## Saccharomyces cerevisiae GLC3, 1,4-alpha-glucan-branching enzyme

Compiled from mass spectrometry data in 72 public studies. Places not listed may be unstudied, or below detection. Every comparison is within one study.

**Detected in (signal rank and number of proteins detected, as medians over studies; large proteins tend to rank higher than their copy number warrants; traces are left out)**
* meiotic cells: #260 of 2600 (1 study)
* colonies: #380 of 2500 (1 study)
* cultured cells: #910 of 3200 (59 studies, middle half 550 to 1500)

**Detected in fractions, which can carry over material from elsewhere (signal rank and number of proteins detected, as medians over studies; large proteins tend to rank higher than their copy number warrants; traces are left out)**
* cultured cells, soluble fraction: #750 of 2700 (1 study)
* cultured cells, insoluble fraction: #930 of 3300 (1 study)

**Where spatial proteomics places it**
* cytosol: yeast cells

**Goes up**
* wild-type Saccharomyces cerevisiae cells grown in SCD medium | tunicamycin (4 h) vs untreated, in rpn4 deletion cells | 6.3× (n=4)
* soluble fraction of Saccharomyces cerevisiae cultures | 37 °C for 30 min vs 25 °C | 1.8× (n=6)
* soluble fraction of Saccharomyces cerevisiae cultures | 37 °C for 30 min then recovery at 25 °C vs 25 °C | 1.8× (n=3)
* Saccharomyces cerevisiae chemostat cultures at dilution rate 0.2 per hour | nitrogen limitation (C/N 30) vs carbon limitation | 1.9× (n=2)
* Saccharomyces cerevisiae chemostat cultures at dilution rate 0.2 per hour | nitrogen limitation (C/N 50) vs carbon limitation | 2.3× (n=2)
* Saccharomyces cerevisiae chemostat cultures at dilution rate 0.2 per hour | nitrogen limitation (C/N 115) vs carbon limitation | 2.2× (n=2)
* Saccharomyces cerevisiae bioethanol strain Ethanol Red grown in anaerobic glucose-limited chemostats | 12 °C vs 30 °C | 2.2× (n=3)
* Saccharomyces cerevisiae cells grown in synthetic complete glucose medium | ups1Δ vs wild type | 2.7× (n=4)
* Saccharomyces cerevisiae cells | 42 °C for 60 min vs 25 °C, wild type | 4.8× (n=3)
* Saccharomyces cerevisiae cells | 37 °C for 60 min vs 25 °C, wild type | 9.6× (n=3)
* Saccharomyces cerevisiae anchor-away strain cells | 42 °C for 30 min vs 25 °C, control strain | 6.1× (n=3)
* diploid SK1 budding yeast cells | 10 h vs 0 h in sporulation medium | 1.5× (n=3)
* formaldehyde cross-linked total lysate (low-speed clarified) of Saccharomyces cerevisiae cells expressing Myc-tagged Tpk3 | heat stress (39 C) vs unstressed | 3× (n=3)
* Saccharomyces cerevisiae BY4741 cells | 2 h glycerol at 37°C vs glucose, wild type | 3× (n=4)
* clarified lysate of Saccharomyces cerevisiae BY4742 cells from log-phase culture | desiccated and rehydrated soluble fraction vs total lysate | 1.7× (n=3)
* Saccharomyces cerevisiae cells | ethanol vs glucose as carbon source, wild type | 250× (n=4)
* haploid Saccharomyces cerevisiae cells grown in SCD medium | prior heat shock vs no heat shock, 1 h glucose starvation | 2.7× (n=4)
* haploid Saccharomyces cerevisiae cells grown in SCD medium | prior heat shock vs no heat shock, 20 h glucose starvation | 2.8× (n=4)
* haploid Saccharomyces cerevisiae cells grown in SCD medium | prior heat shock vs no heat shock, 1 h glucose starvation with antimycin A | 1.6× (n=4)

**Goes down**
* diploid wine yeast Saccharomyces cerevisiae cultures grown in the glycerol evolution medium (glycerol, phenylalanine, threonine) | glycerol-evolved clones vs parental strain, grown in the glycerol evolution medium | 2.1× (n=3)
* Saccharomyces cerevisiae cells | Hsf1 depletion with Msn2/Msn4 deletion vs wild type, at 37 °C for 60 min | quantified only in WT pellet 37C (n=3)
* Saccharomyces cerevisiae cells | Hsf1 depletion with Msn2/Msn4 deletion vs wild type, at 42 °C for 60 min | quantified only in WT soluble 42C (n=3)
* Saccharomyces cerevisiae anchor-away strain cells | Hsf1 depletion with Msn2/Msn4 deletion vs control strain, at 42 °C for 30 min | quantified only in Control 42C (n=3)
* Saccharomyces cerevisiae cells | 2 h recovery vs YPE growth, wild type | 2× (n=3)
* Saccharomyces cerevisiae BY4741 rrp6 deletion cells vs Saccharomyces cerevisiae BY4741 wild-type cells | rrp6 deletion vs wild type, both naive | 8× (n=4)
* Saccharomyces cerevisiae W303-derived yeast cells | atg13 deletion vs wild type, both under nitrogen starvation | 1.6× (n=3)
* Saccharomyces cerevisiae W303-derived yeast cells | atg13 pho81 double deletion vs wild type, both under nitrogen starvation | 1.9× (n=3)

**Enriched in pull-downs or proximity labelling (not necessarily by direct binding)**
* pull-downs with peptide-coupled SulfoLink beads from cytosolic fractions of Saccharomyces cerevisiae grown on glycerol medium | Tom6 wild-type trap-peptide pull-down vs cysteine-blocked control beads | 2.4× (n=3)

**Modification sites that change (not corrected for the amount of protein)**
* S190 phosphorylation (P32775): Saccharomyces cerevisiae cells grown in synthetic dextrose complete medium | rim15 deletion vs wild type, both treated with rapamycin for 1 h | 4.6× lower (n=3)
* S190 phosphorylation (P32775): Saccharomyces cerevisiae cells grown in SD medium | 8 days of starvation vs exponential growth, both untreated | quantified only in day 8 untreated (n=3)
* S190 phosphorylation (P32775): Saccharomyces cerevisiae wild-type cells grown in synthetic dextrose complete medium | nitrogen starvation vs exponential growth, wild type | 1.7× higher (n=6)
* S430 phosphorylation (P32775): Saccharomyces cerevisiae wild-type cells grown in synthetic dextrose complete medium | nitrogen starvation vs exponential growth, wild type | 1.5× higher (n=6)